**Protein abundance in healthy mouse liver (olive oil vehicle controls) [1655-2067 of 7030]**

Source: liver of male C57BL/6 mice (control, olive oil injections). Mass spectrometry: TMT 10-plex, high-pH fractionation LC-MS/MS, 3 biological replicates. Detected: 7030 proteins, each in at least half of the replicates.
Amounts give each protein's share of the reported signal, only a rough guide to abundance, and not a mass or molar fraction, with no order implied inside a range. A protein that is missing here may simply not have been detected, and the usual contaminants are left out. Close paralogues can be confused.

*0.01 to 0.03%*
ATP-binding cassette sub-family B member 6 (Abcb6) [Q9DC29]; ATP-binding cassette sub-family D member 1 (Abcd1) [P48410]; Broad substrate specificity ATP-binding cassette transporter ABCG2 (Abcg2) [Q7TMS5]; Phosphatidylserine lipase ABHD16A (Abhd16a) [Q9Z1Q2]; Arf-GAP with coiled-coil, ANK repeat and PH domain-containing protein 2 (Acap2) [Q6ZQK5]; Peroxisomal acyl-coenzyme A oxidase 3 (Acox3) [Q9EPL9]; Fatty acid CoA ligase Acsl3 (Acsl3) [Q9CZW4]; Acireductone dioxygenase (Adi1) [Q99JT9]; ATPase family gene 2 protein homolog A (Afg2a) [Q3UMC0]; Afamin (Afm) [O89020]; Protein ELYS (Ahctf1) [Q8CJF7]; Alpha-2-HS-glycoprotein (Ahsg) [P29699]; A-kinase anchor protein 13 (Akap13) [E9Q394]; RAC-beta serine/threonine-protein kinase (Akt2) [Q60823]; Dolichyl-phosphate beta-glucosyltransferase (Alg5) [Q9DB25]; THO complex subunit 4 (Alyref) [O08583]; AMP deaminase 2 (Ampd2) [Q9DBT5]; Acidic leucine-rich nuclear phosphoprotein 32 family member B (Anp32b) [Q9EST5]; Annexin A3 (Anxa3) [O35639]; AP-3 complex subunit mu-1 (Ap3m1) [Q9JKC8]; DNA repair nuclease/redox regulator APEX1 (Apex1) [P28352]; Apolipoprotein A-IV (Apoa4) [P06728]; Beta-2-glycoprotein 1 (Apoh) [Q01339].
Adenine phosphoribosyltransferase (Aprt) [P08030]; ADP-ribosylation factor 5 (Arf5) [P84084]; Rho GTPase-activating protein 35 (Arhgap35) [Q91YM2]; Rho GDP-dissociation inhibitor 2 (Arhgdib) [Q61599]; ADP-ribosylation factor-like protein 1 (Arl1) [P61211]; Damage-control phosphatase ARMT1 (Armt1) [A6H630]; Actin-related protein 2/3 complex subunit 4 (Arpc4) [P59999]; Ubiquitin-like-conjugating enzyme ATG3 (Atg3) [Q9CPX6]; ATP synthase F(0) complex subunit g, mitochondrial (Atp5mg) [Q9CPQ8]; Lipid droplet-regulating VLDL assembly factor AUP1 (Aup1) [P70295]; BAG family molecular chaperone regulator 5 (Bag5) [Q8CI32]; Large proline-rich protein BAG6 (Bag6) [Q9Z1R2]; Carotenoid-cleaving dioxygenase, mitochondrial (Bco2) [Q99NF1]; Basigin (Bsg) [P18572]; Carbonic anhydrase 5A, mitochondrial (Ca5a) [P23589]; Calpain small subunit 1 (Capns1) [O88456]; F-actin-capping protein subunit beta (Capzb) [P47757]; Caveolae-associated protein 1 (Cavin1) [O54724]; Caveolae-associated protein 2 (Cavin2) [Q63918]; Mitochondrial potassium channel (Ccdc51) [Q3URS9]; Copper chaperone for superoxide dismutase (Ccs) [Q9WU84]; Scavenger receptor cysteine-rich type 1 protein M130 (Cd163) [Q2VLH6]; CD2-associated protein (Cd2ap) [Q9JLQ0].
Pre-mRNA-processing factor 17 (Cdc40) [Q9DC48]; Parafibromin (Cdc73) [Q8JZM7]; Protein CDV3 (Cdv3) [Q4VAA2]; Ceramide transfer protein (Cert1) [Q9EQG9]; Complement factor I (Cfi) [Q61129]; Chitinase domain-containing protein 1 (Chid1) [Q922Q9]; Rab proteins geranylgeranyltransferase component A 1 (Chm) [Q9QXG2]; CDGSH iron-sulfur domain-containing protein 2 (Cisd2) [Q9CQB5]; Cytoskeleton-associated protein 4 (Ckap4) [Q8BMK4]; Chloride intracellular channel protein 1 (Clic1) [Q9Z1Q5]; Clathrin interactor 1 (Clint1) [Q99KN9]; Clathrin light chain A (Clta) [O08585]; Cytidine monophosphate-N-acetylneuraminic acid hydroxylase (Cmah) [Q61419]; UMP-CMP kinase 2, mitochondrial (Cmpk2) [Q3U5Q7]; CCHC-type zinc finger nucleic acid binding protein (Cnbp) [P53996]; Conserved oligomeric Golgi complex subunit 1 (Cog1) [Q9Z160]; Procollagen galactosyltransferase 1 (Colgalt1) [Q8K297]; COMM domain-containing protein 4 (Commd4) [Q9CQ02]; COP9 signalosome complex subunit 2 (Cops2) [P61202]; COP9 signalosome complex subunit 3 (Cops3) [O88543]; Ubiquinone biosynthesis monooxygenase COQ6, mitochondrial (Coq6) [Q8R1S0]; Coronin-1A (Coro1a) [O89053]; Protein CREG1 (Creg1) [O88668].
Protein disulfide isomerase Creld1 (Creld1) [Q91XD7]; Lambda-crystallin homolog (Cryl1) [Q99KP3]; Casein kinase II subunit alpha (Csnk2a1) [Q60737]; Cysteine and glycine-rich protein 3 (Csrp3) [P50462]; Lysosomal protective protein (Ctsa) [P16675]; Cathepsin S (Ctss) [O70370]; Protein CutA (Cuta) [Q9CQ89]; Cytochrome b5 (Cyb5a) [P56395]; Cytochrome P450 20A1 (Cyp20a1) [Q8BKE6]; Cytochrome P450 4A10 (Cyp4a10) [O88833]; Cytochrome P450 4B1 (Cyp4b1) [Q64462]; Cytochrome P450 7A1 (Cyp7a1) [Q64505]; Dolichyl-diphosphooligosaccharide--protein glycosyltransferase subunit DAD1 (Dad1) [P61804]; Drebrin-like protein (Dbnl) [Q62418]; m7GpppX diphosphatase (Dcps) [Q9DAR7]; Protein DDI1 homolog 2 (Ddi2) [A2ADY9]; DDRGK domain-containing protein 1 (Ddrgk1) [Q80WW9]; ATP-dependent RNA helicase DDX42 (Ddx42) [Q810A7]; DEP domain-containing mTOR-interacting protein (Deptor) [Q570Y9]; Delta(24)-sterol reductase (Dhcr24) [Q8VCH6]; ATP-dependent DNA/RNA helicase DHX36 (Dhx36) [Q8VHK9]; Exosome complex exonuclease RRP44 (Dis3) [Q9CSH3]; DnaJ homolog subfamily B member 1 (Dnajb1) [Q9QYJ3].
Dipeptidyl peptidase 2 (Dpp7) [Q9ET22]; Protein C-mannosyl-transferase DPY19L1 (Dpy19l1) [A6X919]; Developmentally-regulated GTP-binding protein 1 (Drg1) [P32233]; Developmentally-regulated GTP-binding protein 2 (Drg2) [Q9QXB9]; Dynein light chain 2, cytoplasmic (Dynll2) [Q9D0M5]; Protein EFR3 homolog A (Efr3a) [Q8BG67]; Translation initiation factor eIF2B subunit delta (Eif2b4) [Q61749]; Eukaryotic translation initiation factor 3 subunit K (Eif3k) [Q9DBZ5]; Eukaryotic translation initiation factor 3 subunit M (Eif3m) [Q99JX4]; Eukaryotic translation initiation factor 4 gamma 3 (Eif4g3) [Q80XI3]; Zinc phosphodiesterase ELAC protein 2 (Elac2) [Q80Y81]; Elongin-C (Eloc) [P83940]; Ectonucleotide pyrophosphatase/phosphodiesterase family member 1 (Enpp1) [P06802]; Ectonucleotide pyrophosphatase/phosphodiesterase family member 3 (Enpp3) [Q6DYE8]; Band 4.1-like protein 5 (Epb41l5) [Q8BGS1]; Epsin-1 (Epn1) [Q80VP1]; Erbin (Erbin) [Q80TH2]; ERO1-like protein alpha (Ero1a) [Q8R180]; Ethanolamine kinase 2 (Etnk2) [A7MCT6]; Ecotropic viral integration site 5 protein (Evi5) [P97366]; Exocyst complex component 5 (Exoc5) [Q3TPX4]; Exocyst complex component 7 (Exoc7) [O35250]; Exosome complex component 10 (Exosc10) [P56960].
FAS-associated factor 1 (Faf1) [P54731]; Oxaloacetate tautomerase Fahd2a, mitochondrial (Fahd2a) [Q3TC72]; FERM, ARHGEF and pleckstrin domain-containing protein 1 (Farp1) [F8VPU2]; F-BAR domain only protein 2 (Fcho2) [Q3UQN2]; Squalene synthase (Fdft1) [P53798]; Protein farnesyltransferase/geranylgeranyltransferase type-1 subunit alpha (Fnta) [Q61239]; Far upstream element-binding protein 1 (Fubp1) [Q91WJ8]; RNA-binding protein FXR1 (Fxr1) [Q61584]; Ras GTPase-activating protein-binding protein 1 (G3bp1) [P97855]; Galactose-1-phosphate uridylyltransferase (Galt) [Q03249]; Neutral alpha-glucosidase C (Ganc) [Q8BVW0]; GTP cyclohydrolase 1 (Gch1) [Q05915]; GDP-L-fucose synthase (Gfus) [P23591]; Glutaredoxin-3 (Glrx3) [Q9CQM9]; Guanine nucleotide-binding protein G(q) subunit alpha (Gnaq) [P21279]; Glucosamine-6-phosphate deaminase 1 (Gnpda1) [O88958]; Golgin subfamily A member 5 (Golga5) [Q9QYE6]; Golgi integral membrane protein 4 (Golim4) [Q8BXA1]; G protein-regulated inducer of neurite outgrowth 3 (Gprin3) [Q8BWS5]; COP9 signalosome complex subunit 1 (Gps1) [Q99LD4]; Glutathione peroxidase 1 (Gpx1) [P11352]; Progranulin (Grn) [P28798]; G-rich sequence factor 1 (Grsf1) [Q8C5Q4].
Gelsolin (Gsn) [P13020]; GTP-binding protein 4 (Gtpbp4) [Q99ME9]; Guanylate kinase (Guk1) [Q64520]; Very-long-chain (3R)-3-hydroxyacyl-CoA dehydratase 2 (Hacd2) [Q9D3B1]; E3 ubiquitin-protein ligase HECTD3 (Hectd3) [Q3U487]; Beta-hexosaminidase subunit beta (Hexb) [P20060]; Adenosine 5'-monophosphoramidase HINT1 (Hint1) [P70349]; Hexokinase-1 (Hk1) [P17710]; 3-hydroxy-3-methylglutaryl-coenzyme A reductase (Hmgcr) [Q01237]; Non-histone chromosomal protein HMG-17 (Hmgn2) [P09602]; Heme oxygenase 2 (Hmox2) [O70252]; Heterogeneous nuclear ribonucleoprotein A1 (Hnrnpa1) [P49312]; Protein Hook homolog 1 (Hook1) [Q8BIL5]; 15-hydroxyprostaglandin dehydrogenase [NAD(+)] (Hpgd) [Q8VCC1]; Hypoxanthine-guanine phosphoribosyltransferase (Hprt1) [P00493]; 3-hydroxyacyl-CoA dehydrogenase type-2 (Hsd17b10) [O08756]; (3R)-3-hydroxyacyl-CoA dehydrogenase (Hsd17b8) [P50171]; 3 beta-hydroxysteroid dehydrogenase/Delta 5-->4-isomerase type 3 (Hsd3b3) [P26150]; 3 beta-hydroxysteroid dehydrogenase type 7 (Hsd3b7) [Q9EQC1]; Heat shock 70 kDa protein 13 (Hspa13) [Q8BM72]; Protein HTATIP2 (Htatip2) [Q9Z2G9]; Intercellular adhesion molecule 1 (Icam1) [P13597]; Interleukin enhancer-binding factor 3 (Ilf3) [Q9Z1X4].
2-hydroxyacyl-CoA lyase 2 (Ilvbl) [Q8BU33]; Inositol monophosphatase 1 (Impa1) [O55023]; Inverted formin-2 (Inf2) [Q0GNC1]; Inositol polyphosphate 1-phosphatase (Inpp1) [P49442]; Phosphatidylinositide phosphatase SAC2 (Inpp5f) [Q8CDA1]; Importin-4 (Ipo4) [Q8VI75]; Importin-9 (Ipo9) [Q91YE6]; Interferon regulatory factor 3 (Irf3) [P70671]; Isochorismatase domain-containing protein 1 (Isoc1) [Q91V64]; IST1 homolog (Ist1) [Q9CX00]; Integrin alpha-5 (Itga5) [P11688]; Tyrosine-protein kinase JAK1 (Jak1) [P52332]; Keratin, type I cytoskeletal 19 (Krt19) [P19001]; Trans-L-3-hydroxyproline dehydratase (L3hypdh) [Q9CXA2]; Lysosome-associated membrane glycoprotein 2 (Lamp2) [P17047]; LanC-like protein 2 (Lancl2) [Q9JJK2]; La-related protein 4 (Larp4) [Q8BWW4]; Galectin-1 (Lgals1) [P16045]; Legumain (Lgmn) [O89017]; Lysosomal acid lipase/cholesteryl ester hydrolase (Lipa) [Q9Z0M5]; Leucine-rich repeat-containing protein 40 (Lrrc40) [Q9CRC8]; Leucine-rich repeat flightless-interacting protein 1 (Lrrfip1) [Q3UZ39]; Lumican (Lum) [P51885].
Amine oxidase [flavin-containing] A (Maoa) [Q64133]; Dual specificity mitogen-activated protein kinase kinase 2 (Map2k2) [Q63932]; Mitogen-activated protein kinase kinase kinase 5 (Map3k5) [O35099]; Mitogen-activated protein kinase 1 (Mapk1) [P63085]; Mitogen-activated protein kinase 3 (Mapk3) [Q63844]; Microtubule-associated protein RP/EB family member 3 (Mapre3) [Q6PER3]; Magnesium-dependent phosphatase 1 (Mdp1) [Q9D967]; Enoyl-[acyl-carrier-protein] reductase, mitochondrial (Mecr) [Q9DCS3]; LRP chaperone MESD (Mesd) [Q9ERE7]; Monoglyceride lipase (Mgll) [O35678]; E3 ubiquitin-protein ligase MIB1 (Mib1) [Q80SY4]; Corrinoid adenosyltransferase MMAB (Mmab) [Q9D273]; Adenylyltransferase and sulfurtransferase MOCS3 (Mocs3) [A2BDX3]; Mannose-6-phosphate isomerase (Mpi) [Q924M7]; Large ribosomal subunit protein uL11m (Mrpl11) [Q9CQF0]; Large ribosomal subunit protein bL12m (Mrpl12) [Q9DB15]; Large ribosomal subunit protein mL37 (Mrpl37) [Q921S7]; Large ribosomal subunit protein mL39 (Mrpl39) [Q9JKF7]; Large ribosomal subunit protein mL41 (Mrpl41) [Q9CQN7]; Large ribosomal subunit protein mL65 (Mrps30) [Q9D0G0]; Small ribosomal subunit protein mS31 (Mrps31) [Q61733]; Metastasis-associated protein MTA2 (Mta2) [Q9R190]; Myotrophin (Mtpn) [P62774].
Metaxin-1 (Mtx1) [P47802]; Myosin-7 (Myh7) [Q91Z83]; Unconventional myosin-IXb (Myo9b) [Q9QY06]; N-alpha-acetyltransferase 50 (Naa50) [Q6PGB6]; Nascent polypeptide-associated complex subunit alpha, muscle-specific form (Naca) [P70670]; Asparaginyl-tRNA synthetase (Nars2) [Q8BGV0]; NAD(P)H-hydrate epimerase (Naxe) [Q8K4Z3]; NADH dehydrogenase [ubiquinone] 1 alpha subcomplex subunit 3 (Ndufa3) [Q9CQ91]; NADH dehydrogenase [ubiquinone] 1 beta subcomplex subunit 11, mitochondrial (Ndufb11) [O09111]; NADH dehydrogenase [ubiquinone] iron-sulfur protein 7, mitochondrial (Ndufs7) [Q9DC70]; NADH dehydrogenase [ubiquinone] iron-sulfur protein 8, mitochondrial (Ndufs8) [Q8K3J1]; Ribosome quality control complex subunit NEMF (Nemf) [Q8CCP0]; Peptide-N(4)-(N-acetyl-beta-glucosaminyl)asparagine amidase (Ngly1) [Q9JI78]; Nidogen-2 (Nid2) [O88322]; NPC intracellular cholesterol transporter 2 (Npc2) [Q9Z0J0]; Probable aminopeptidase NPEPL1 (Npepl1) [Q6NSR8]; NudC domain-containing protein 1 (Nudcd1) [Q6PIP5]; ADP-sugar pyrophosphatase (Nudt5) [Q9JKX6]; Nuclear pore complex protein Nup107 (Nup107) [Q8BH74]; Nuclear pore complex protein Nup214 (Nup214) [Q80U93]; Optineurin (Optn) [Q8K3K8]; tRNA N6-adenosine threonylcarbamoyltransferase (Osgep) [Q8BWU5]; Ubiquitin thioesterase otulin (Otulin) [Q3UCV8].
Oxidoreductase NAD-binding domain-containing protein 1 (Oxnad1) [Q8VE38]; Serine/threonine-protein kinase OSR1 (Oxsr1) [Q6P9R2]; Ig gamma-2A chain C region secreted form (P01864); Protein kinase C and casein kinase II substrate protein 3 (Pacsin3) [Q99JB8]; Platelet-activating factor acetylhydrolase 2, cytoplasmic (Pafah2) [Q8VDG7]; Serine/threonine-protein kinase PAK 2 (Pak2) [Q8CIN4]; Phenazine biosynthesis-like domain-containing protein 1 (Pbld1) [Q9DCG6]; 28 kDa heat- and acid-stable phosphoprotein (Pdap1) [Q3UHX2]; Protein RRP5 homolog (Pdcd11) [Q6NS46]; cGMP-dependent 3',5'-cyclic phosphodiesterase (Pde2a) [Q922S4]; Platelet-derived growth factor receptor beta (Pdgfrb) [P05622]; Pyruvate dehydrogenase protein X component, mitochondrial (Pdhx) [Q8BKZ9]; [Pyruvate dehydrogenase (acetyl-transferring)] kinase isozyme 2, mitochondrial (Pdk2) [Q9JK42]; PDZ and LIM domain protein 1 (Pdlim1) [O70400]; Xaa-Pro dipeptidase (Pepd) [Q11136]; GPI inositol-deacylase (Pgap1) [Q3UUQ7]; Glycerol-3-phosphate phosphatase (Pgp) [Q8CHP8]; Pleckstrin homology-like domain family B member 2 (Phldb2) [Q8K1N2]; Phytanoyl-CoA dioxygenase domain-containing protein 1 (Phyhd1) [Q9DB26]; Phosphatidylinositol 3-kinase catalytic subunit type 3 (Pik3c3) [Q6PF93]; Phosphatidylinositol 3-kinase regulatory subunit alpha (Pik3r1) [P26450]; Phosphoinositide 3-kinase regulatory subunit 4 (Pik3r4) [Q8VD65]; Phosphatidylinositol 5-phosphate 4-kinase type-2 beta (Pip4k2b) [Q80XI4].
1-phosphatidylinositol 4,5-bisphosphate phosphodiesterase beta-1 (Plcb1) [Q9Z1B3]; 1-phosphatidylinositol 4,5-bisphosphate phosphodiesterase beta-3 (Plcb3) [P51432]; DNA-directed RNA polymerase II subunit RPB1 (Polr2a) [P08775]; Serum paraoxonase/arylesterase 1 (Pon1) [P52430]; Peptidyl-prolyl cis-trans isomerase F, mitochondrial (Ppif) [Q99KR7]; Peptidyl-prolyl cis-trans isomerase G (Ppig) [A2AR02]; Protein phosphatase 1 regulatory subunit 12A (Ppp1r12a) [Q9DBR7]; Serine/threonine-protein phosphatase 2A catalytic subunit beta isoform (Ppp2cb) [P62715]; Serine/threonine-protein phosphatase 2A 56 kDa regulatory subunit alpha isoform (Ppp2r5a) [Q6PD03]; Serine/threonine-protein phosphatase 4 regulatory subunit 3A (Ppp4r3a) [Q6P2K6]; Lysosomal Pro-X carboxypeptidase (Prcp) [Q7TMR0]; Guanine nucleotide-exchange factor SEC12 (Preb) [Q9WUQ2]; 5'-AMP-activated protein kinase catalytic subunit alpha-2 (Prkaa2) [Q8BRK8]; Vitamin K-dependent protein C (Proc) [P33587]; Serine/threonine-protein kinase PRP4 homolog (Prp4k) [Q61136]; Phosphoribosyl pyrophosphate synthase-associated protein 1 (Prpsap1) [Q9D0M1]; Exopolyphosphatase PRUNE1 (Prune1) [Q8BIW1]; PC4 and SFRS1-interacting protein (Psip1) [Q99JF8]; Proteasome subunit alpha type-2 (Psma2) [P49722]; 26S proteasome non-ATPase regulatory subunit 9 (Psmd9) [Q9CR00]; Prostaglandin E synthase 3 (Ptges3) [Q9R0Q7]; Prostaglandin reductase 2 (Ptgr2) [Q8VDQ1]; Protein-tyrosine kinase 2-beta (Ptk2b) [Q9QVP9].
Parathymosin (Ptms) [Q9D0J8]; Receptor-type tyrosine-protein phosphatase F (Ptprf) [A2A8L5]; Pumilio homolog 1 (Pum1) [Q80U78]; Transcriptional regulator protein Pur-beta (Purb) [O35295]; Glycogen phosphorylase, brain form (Pygb) [Q8CI94]; Ras-related protein Rab-17 (Rab17) [P35292]; Rab3 GTPase-activating protein catalytic subunit (Rab3gap1) [Q80UJ7]; Rab GTPase-activating protein 1 (Rabgap1) [A2AWA9]; Ras-related C3 botulinum toxin substrate 1 (Rac1/Rac3) [P63001]; Ral GTPase-activating protein subunit beta (Ralgapb) [Q8BQZ4]; Rap guanine nucleotide exchange factor 4 (Rapgef4) [Q9EQZ6]; E3 ubiquitin-protein ligase RBBP6 (Rbbp6) [P97868]; RNA-binding protein 10 (Rbm10) [Q99KG3]; RNA-binding protein 14 (Rbm14) [Q8C2Q3]; Protein RCC2 (Rcc2) [Q8BK67]; Oligoribonuclease, mitochondrial (Rexo2) [Q9D8S4]; Mitochondrial Rho GTPase 2 (Rhot2) [Q8JZN7]; Replication protein A 70 kDa DNA-binding subunit (Rpa1) [Q8VEE4]; Large ribosomal subunit protein eL13 (Rpl13) [P47963]; Large ribosomal subunit protein eL28 (Rpl28) [P41105]; Large ribosomal subunit protein eL32 (Rpl32) [P62911]; Large ribosomal subunit protein eL34 (Rpl34) [Q9D1R9]; Large ribosomal subunit protein eL37 (Rpl37) [Q9D823].
Small ribosomal subunit protein uS11 (Rps14) [P62264]; Small ribosomal subunit protein eS25 (Rps25) [P62852]; Small ribosomal subunit protein eS26 (Rps26) [P62855]; Regulatory-associated protein of mTOR (Rptor) [Q8K4Q0]; RRP12-like protein (Rrp12) [Q6P5B0]; Reticulon-4 (Rtn4) [Q99P72]; RUN and FYVE domain-containing protein 1 (Rufy1) [Q8BIJ7]; RWD domain-containing protein 1 (Rwdd1) [Q9CQK7]; Scaffold attachment factor B1 (Safb) [D3YXK2]; SAP domain-containing ribonucleoprotein (Sarnp) [Q9D1J3]; Secretory carrier-associated membrane protein 1 (Scamp1) [Q8K021]; Protein SCO1 homolog, mitochondrial (Sco1) [Q5SUC9]; Protein scribble homolog (Scrib) [Q80U72]; SCY1-like protein 2 (Scyl2) [Q8CFE4]; Vesicle-trafficking protein SEC22b (Sec22b) [O08547]; Nucleoporin SEH1 (Seh1l) [Q8R2U0]; Leukocyte elastase inhibitor A (Serpinb1a) [Q9D154]; Plasma protease C1 inhibitor (Serping1) [P97290]; Actin-histidine N-methyltransferase (Setd3) [Q91WC0]; Sideroflexin-1 (Sfxn1) [Q99JR1]; Sideroflexin-5 (Sfxn5) [Q925N0]; Small glutamine-rich tetratricopeptide repeat-containing protein alpha (Sgta) [Q8BJU0]; Sedoheptulokinase (Shpk) [Q9D5J6].
Solute carrier family 12 member 7 (Slc12a7) [Q9WVL3]; Solute carrier family 22 member 1 (Slc22a1) [O08966]; Mitochondrial adenyl nucleotide antiporter SLC25A23 (Slc25a23) [Q6GQS1]; Mitochondrial adenyl nucleotide antiporter SLC25A25 (Slc25a25) [A2ASZ8]; Solute carrier family 25 member 45 (Slc25a45) [Q8CFJ7]; Amino acid transporter heavy chain SLC3A2 (Slc3a2) [P10852]; STE20-like serine/threonine-protein kinase (Slk) [O54988]; Sarcolemmal membrane-associated protein (Slmap) [Q3URD3]; SAFB-like transcription modulator (Sltm) [Q8CH25]; SWI/SNF complex subunit SMARCC2 (Smarcc2) [Q6PDG5]; SWI/SNF-related matrix-associated actin-dependent regulator of chromatin subfamily D member 2 (Smarcd2) [Q99JR8]; Beta-1-syntrophin (Sntb1) [Q99L88]; NHP2-like protein 1 (Snu13) [Q9D0T1]; Sorting nexin-4 (Snx4) [Q91YJ2]; Sterol O-acyltransferase 2 (Soat2) [O88908]; Extracellular superoxide dismutase [Cu-Zn] (Sod3) [O09164]; Translocon-associated protein subunit delta (Ssr4) [Q62186]; Stabilin-1 (Stab1) [Q8R4Y4]; Signal transducer and transcription activator 6 (Stat6) [P52633]; Metalloreductase STEAP4 (Steap4) [Q923B6]; Serine/threonine-protein kinase 38 (Stk38) [Q91VJ4]; Stomatin-like protein 2, mitochondrial (Stoml2) [Q99JB2]; E3 ubiquitin-protein ligase CHIP (Stub1) [Q9WUD1].
Syntaxin-binding protein 2 (Stxbp2) [Q64324]; ATP-dependent RNA helicase SUPV3L1, mitochondrial (Supv3l1) [Q80YD1]; Surfeit locus protein 4 (Surf4) [Q64310]; Symplekin (Sympk) [Q80X82]; Transgelin (Tagln) [P37804]; Transgelin-2 (Tagln2) [Q9WVA4]; Threonine--tRNA ligase, mitochondrial (Tars2) [Q3UQ84]; Threonine--tRNA ligase 2, cytoplasmic (Tars3) [Q8BLY2]; TBC1 domain family member 9B (Tbc1d9b) [Q5SVR0]; Tubulin-specific chaperone E (Tbce) [Q8CIV8]; Tubulin-specific chaperone cofactor E-like protein (Tbcel) [Q8C5W3]; Transcription elongation factor A protein 1 (Tcea1) [P10711]; Treacle protein (Tcof1) [O08784]; THO complex subunit 1 (Thoc1) [Q8R3N6]; THO complex subunit 2 (Thoc2) [B1AZI6]; tRNA (guanine(6)-N(2))-methyltransferase THUMP3 (Thumpd3) [P97770]; Delta(14)-sterol reductase TM7SF2 (Tm7sf2) [Q71KT5]; Transmembrane 9 superfamily member 2 (Tm9sf2) [P58021]; Transmembrane 9 superfamily member 3 (Tm9sf3) [Q9ET30]; Transmembrane protein 135 (Tmem135) [Q9CYV5]; Transmembrane protein 19 (Tmem19) [Q91W52]; Cell cycle control protein 50A (Tmem30a) [Q8VEK0]; Trimethyllysine dioxygenase, mitochondrial (Tmlhe) [Q91ZE0].
Tropomodulin-3 (Tmod3) [Q9JHJ0]; Protein disulfide-isomerase TMX3 (Tmx3) [Q8BXZ1]; Tenascin (Tnc) [Q80YX1]; Transportin-3 (Tnpo3) [Q6P2B1]; Torsin-1A-interacting protein 1 (Tor1aip1) [Q921T2]; Torsin-1A-interacting protein 2 (Tor1aip2) [Q8BYU6]; Transformer-2 protein homolog beta (Tra2b) [P62996]; Trafficking protein particle complex subunit 12 (Trappc12) [Q8K2L8]; Trafficking protein particle complex subunit 3 (Trappc3) [O55013]; Tripartite motif-containing protein 14 (Trim14) [Q8BVW3]; CCA tRNA nucleotidyltransferase 1, mitochondrial (Trnt1) [Q8K1J6]; Tetratricopeptide repeat protein 36 (Ttc36) [Q8VBW8]; Tubulin alpha-4A chain (Tuba4a) [P68368]; Alpha-taxilin (Txlna) [Q6PAM1]; Splicing factor U2AF 65 kDa subunit (U2af2) [P26369]; Ubiquitin-like modifier-activating enzyme 5 (Uba5) [Q8VE47]; Ubiquitin conjugation factor E4 A (Ube4a) [E9Q735]; Ubiquitin domain-containing protein UBFD1 (Ubfd1) [Q78JW9]; E3 ubiquitin-protein ligase UBR3 (Ubr3) [Q5U430]; Nucleolar transcription factor 1 (Ubtf) [P25976]; Ubiquitin carboxyl-terminal hydrolase isozyme L5 (Uchl5) [Q9WUP7]; Ubiquitin recognition factor in ER-associated degradation protein 1 (Ufd1) [P70362]; UDP-glucuronosyltransferase 1A1 (Ugt1a1) [Q63886].
Protein unc-45 homolog A (Unc45a) [Q99KD5]; 5-hydroxyisourate hydrolase (Urah) [Q9CRB3]; Ubiquitin carboxyl-terminal hydrolase 39 (Usp39) [Q3TIX9]; Valine--tRNA ligase, mitochondrial (Vars2) [Q3U2A8]; Deubiquitinating protein VCPIP1 (Vcpip1) [Q8CDG3]; Vacuolar protein sorting-associated protein 11 homolog (Vps11) [Q91W86]; Vacuolar protein sorting-associated protein 18 homolog (Vps18) [Q8R307]; Vacuolar protein sorting-associated protein 26B (Vps26b) [Q8C0E2]; Vacuolar protein-sorting-associated protein 36 (Vps36) [Q91XD6]; Wings apart-like protein homolog (Wapl) [Q65Z40]; WASH complex subunit 4 (Washc4) [Q3UMB9]; WD repeat-containing protein 11 (Wdr11) [Q8K1X1]; Xaa-Pro aminopeptidase 3 (Xpnpep3) [B7ZMP1]; Exportin-5 (Xpo5) [Q924C1]; Exportin-T (Xpot) [Q9CRT8]; X-ray repair cross-complementing protein 6 (Xrcc6) [P23475]; YTH domain-containing family protein 3 (Ythdf3) [Q8BYK6]; 14-3-3 protein beta/alpha (Ywhab) [Q9CQV8]; Protein archease (Zbtb8os) [Q505B7]; Zinc finger CCCH-type antiviral protein 1 (Zc3hav1) [Q3UPF5]; Zinc fingers and homeoboxes protein 3 (Zhx3) [Q8C0Q2]; Zinc finger protein 638 (Znf638) [Q61464].